Sus scrofa LOC100525692 (60S ribosomal protein L7a) [A0A8D0WVS5]

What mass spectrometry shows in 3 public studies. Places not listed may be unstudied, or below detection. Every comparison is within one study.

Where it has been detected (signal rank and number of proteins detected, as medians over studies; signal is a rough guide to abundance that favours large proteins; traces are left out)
- small intestine submucosa — no. 150 of 1300 (1 study)
- bladder urothelium — no. 140 of 490 (1 study)
- vocal fold — no. 390 of 1600 (1 study)
- heart — no. 790 of 1400 (1 study)